JEQ12_016295, Tropomyosin alpha-3 chain in Ovis aries

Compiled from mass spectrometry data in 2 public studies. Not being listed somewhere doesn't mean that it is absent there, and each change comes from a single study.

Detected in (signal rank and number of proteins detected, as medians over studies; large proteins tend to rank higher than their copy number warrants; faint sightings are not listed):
* liver: rank 1000 of 4800 (1 study)

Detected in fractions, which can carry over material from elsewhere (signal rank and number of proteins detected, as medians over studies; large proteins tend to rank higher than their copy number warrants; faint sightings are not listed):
* amniotic epithelial cells, culture medium: rank 290 of 2400 (1 study)
* amniotic epithelial cells, microvesicle-depleted culture medium: rank 300 of 2100 (1 study)